Slc4a8, Electroneutral sodium bicarbonate exchanger 1 in Rattus norvegicus [Q6RVG2]

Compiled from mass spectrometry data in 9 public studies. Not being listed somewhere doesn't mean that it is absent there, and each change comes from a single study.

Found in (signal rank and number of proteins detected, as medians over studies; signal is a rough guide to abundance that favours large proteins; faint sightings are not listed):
• INS-1 cells: rank 2000 of 5000 (1 study)
• cultured neuronal cells: rank 2500 of 6300 (1 study)
• lateral septum: rank 2200 of 3800 (1 study)
• cerebellum molecular layer: rank 2800 of 5100 (1 study)
• hippocampus: rank 3700 of 8500 (2 studies, 3300 to 4000)
• cerebellar white matter: rank 2800 of 4900 (1 study)
• frontal cortex: rank 3900 of 6700 (1 study)
• neurointermediate lobe of pituitary: rank 4500 of 7400 (2 studies, 4400 to 4600)